cdgs-1 (Phosphatidate cytidylyltransferase), Caenorhabditis elegans

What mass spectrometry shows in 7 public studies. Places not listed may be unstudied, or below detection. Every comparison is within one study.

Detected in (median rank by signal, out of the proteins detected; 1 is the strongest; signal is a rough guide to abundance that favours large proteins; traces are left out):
• L4 larva  no. 2700 of 6000 (1 study)
• whole body  no. 2700 of 5500 (2 studies, 1900 to 3400)
• whole organism  no. 3100 of 5300 (1 study)
• whole animal  no. 3200 of 5500 (2 studies, 3000 to 3500)

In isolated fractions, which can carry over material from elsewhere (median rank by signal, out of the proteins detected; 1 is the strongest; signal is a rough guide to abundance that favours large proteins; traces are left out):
• L4 larva, mitochondria  no. 1300 of 5900 (1 study)

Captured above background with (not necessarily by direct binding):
• SUTU-7::TurboID pull-down vs SEC-61.B TurboID control [streptavidin pull-downs of biotinylated proteins from whole L4/young adult Caenorhabditis elegans MP3 strain]: 3.6-fold (n=3)
• SUTU-7::TurboID pull-down in maco-1 mutant vs SEC-61.B TurboID control [streptavidin pull-downs of biotinylated proteins from whole L4/young adult Caenorhabditis elegans MP3 strain]: 2.9-fold (n=3)